Xenopus laevis smc3 – Structural maintenance of chromosomes protein 3

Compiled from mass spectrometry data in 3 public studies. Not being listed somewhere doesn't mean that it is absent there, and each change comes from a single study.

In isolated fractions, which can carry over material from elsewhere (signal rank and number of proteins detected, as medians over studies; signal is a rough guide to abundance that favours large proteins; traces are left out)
egg extract, chromatin  #58 of 1100 (2 studies, 55 to 61)

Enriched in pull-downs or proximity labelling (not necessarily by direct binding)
antibody pull-downs from Xenopus laevis egg extract | SCAI-C antibody pull-down vs control IgG | quantified only in SCAI-C (n=4)
DNA-bead pull-downs from Xenopus laevis egg extract | DNA beads vs control | 5.7× (n=4)